## GAPVD1 (GTPase activating protein and VPS9 domains 1) in Equus caballus [ENSECAP00000011384]

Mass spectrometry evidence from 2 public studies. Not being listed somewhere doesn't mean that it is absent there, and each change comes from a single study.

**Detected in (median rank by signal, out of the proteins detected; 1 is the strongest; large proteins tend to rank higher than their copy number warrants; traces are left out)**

- right atrium [#1700 of 4800 (1 study)]
- left ventricle [#1800 of 4500 (1 study)]
- left atrium [#1900 of 4500 (1 study)]
- right ventricle [#1900 of 4600 (1 study)]
- superficial digital flexor tendon [#3100 of 4600 (1 study)]